# Ocrl – EG:86E4.5 protein, Drosophila melanogaster [O46094]

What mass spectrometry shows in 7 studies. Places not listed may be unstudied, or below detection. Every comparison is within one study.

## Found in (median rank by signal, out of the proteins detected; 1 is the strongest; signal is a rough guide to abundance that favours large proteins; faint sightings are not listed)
prepupa	no. 1400 of 6900 (1 study)
larva	no. 1400 of 5000 (1 study)
head	no. 2500 of 5300 (3 studies, 2400 to 2600)
S2R+ cells	no. 2400 of 4200 (1 study)
testis	no. 3800 of 5700 (1 study)

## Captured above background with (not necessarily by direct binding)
active TurboID-Rab2 Q65L vs inactive TurboID-Rab2 S20N, in streptavidin pull-downs of biotinylated proteins from flies with pan-neuronal expression of TurboID-Rab2: 2.7-fold (n=4)